Arabidopsis thaliana AMY3 – Alpha-amylase 3, chloroplastic

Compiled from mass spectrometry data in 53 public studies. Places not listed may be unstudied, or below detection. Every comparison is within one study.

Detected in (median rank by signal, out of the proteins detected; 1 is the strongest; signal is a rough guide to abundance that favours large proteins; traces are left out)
- cell suspension culture  rank 550 of 4800 (1 study)
- rosette  rank 580 of 3100 (4 studies, 180 to 1500)
- leaf  rank 510 of 2100 (17 studies, middle half 390 to 870)
- shoot  rank 780 of 4400 (5 studies, 320 to 1600)
- seedling  rank 990 of 4500 (16 studies, middle half 660 to 1400)
- whole plant  rank 1400 of 4800 (4 studies, 750 to 3700)
- leaf epidermis (Arabidopsis thaliana with Fusarium graminearum)  rank 1300 of 3600 (1 study)
- cultured cells  rank 1600 of 5100 (2 studies, 730 to 2500)
- leaf epidermis  rank 1500 of 3700 (1 study)
- root  rank 2100 of 5700 (2 studies, 1600 to 2600)

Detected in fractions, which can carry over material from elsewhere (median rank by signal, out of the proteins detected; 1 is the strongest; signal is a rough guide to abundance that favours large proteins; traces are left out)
- leaf, chloroplasts  rank 150 of 1400 (1 study)
- leaf, cell wall  rank 590 of 2300 (1 study)
- cell suspension culture, soluble fraction  rank 1000 of 6000 (1 study)

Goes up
- clpc1 mutant vs wild type [seedlings of Arabidopsis thaliana Col-0]: 1.7-fold (n=3)
- 72 h white light vs 0 h (etiolated) [whole seedlings of Arabidopsis thaliana Col-0 grown 3 days in the dark]: 3.1-fold (n=3)
- 96 h white light vs 0 h (etiolated) [whole seedlings of Arabidopsis thaliana Col-0 grown 3 days in the dark]: 3.7-fold (n=3)
- light-grown vs dark-grown [Arabidopsis thaliana cell suspension cultures]: 1.7-fold (n=4)

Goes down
- phosphate vs phosphate-starved [Arabidopsis thaliana suspension cell cultures]: 1.7-fold (n=4)
- lincomycin vs untreated, in Col-0 [6-day-old Arabidopsis thaliana Col-0 seedlings]: 5.8-fold (n=3)
- lincomycin vs untreated, in gun1-102 mutant [6-day-old Arabidopsis thaliana gun1-102 mutant seedlings]: 6.4-fold (n=3)
- var1-1 mutant vs wild type, under cold stress at 12 °C [whole Arabidopsis thaliana plants]: 1.8-fold (n=3)
- carbon starvation vs control with carbon [Arabidopsis thaliana Col-0 plants]: 2.1-fold (n=4)
- carbon starvation vs control with carbon, in atg5 knockout [Arabidopsis thaliana plants]: 2-fold (n=4)
- carbon starvation vs control with carbon, in atg7 knockout [Arabidopsis thaliana plants]: 4.3-fold (n=4)
- carbon starvation vs control with carbon, in atg8 nine-gene mutant [Arabidopsis thaliana plants]: 2.3-fold (n=4)

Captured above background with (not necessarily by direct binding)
- EDS1-YFP pull-down vs TRB1-GFP pull-down [anti-GFP pull-downs from nuclei-enriched leaf fractions of Arabidopsis thaliana plants infiltrated with Pseudomonas syringae pv. tomato DC3000 avrRps4]: 4-fold (n=4)
- SWP73B-YFP pull-down vs YFP-only control [anti-GFP pull-downs from three-week-old Arabidopsis thaliana plants]: 4.4-fold (n=6)
- SWP73A-YFP pull-down vs YFP-only control [anti-GFP pull-downs from three-week-old Arabidopsis thaliana plants]: 5.4-fold (n=6)
- SWI3D-YFP pull-down vs YFP-only control [anti-GFP pull-downs from three-week-old Arabidopsis thaliana plants]: 2.3-fold (n=3)